SAUSA300_2482, Uncharacterized protein, Staphylococcus aureus

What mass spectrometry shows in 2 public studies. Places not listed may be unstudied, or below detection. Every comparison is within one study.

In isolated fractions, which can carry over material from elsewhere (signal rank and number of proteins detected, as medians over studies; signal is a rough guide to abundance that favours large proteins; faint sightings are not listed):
cultured cells, culture medium — #110 of 1400 (1 study)

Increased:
Staphylococcus aureus USA300 Lac (JE2) cells; 6 µM L15 (5 h) vs DMSO: 2.8x (n=4)
cells of Staphylococcus aureus USA300 LAC grown in TSB; 6 h vs 3 h of growth: 4.2x (n=4)
cells of Staphylococcus aureus USA300 LAC grown in TSB; 16 h vs 3 h of growth: 4.7x (n=4)

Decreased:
secreted proteins from Staphylococcus aureus USA300 LAC cultures grown in TSB; 16 h vs 3 h of growth: 8x (n=4)